**Sperm microtubule inner protein 6 (Spmip6) in Rattus norvegicus [D4A9U1]**

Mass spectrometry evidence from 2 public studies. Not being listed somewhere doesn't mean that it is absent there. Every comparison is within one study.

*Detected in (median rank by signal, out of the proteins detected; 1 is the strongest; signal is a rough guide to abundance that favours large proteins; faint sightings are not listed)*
testis [no. 1600 of 4400 (2 studies, 1400 to 1700)]

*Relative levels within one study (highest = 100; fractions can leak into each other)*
testis 100

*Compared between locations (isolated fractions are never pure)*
testis vs kidney — Rattus norvegicus — quantified only in testis (n=4)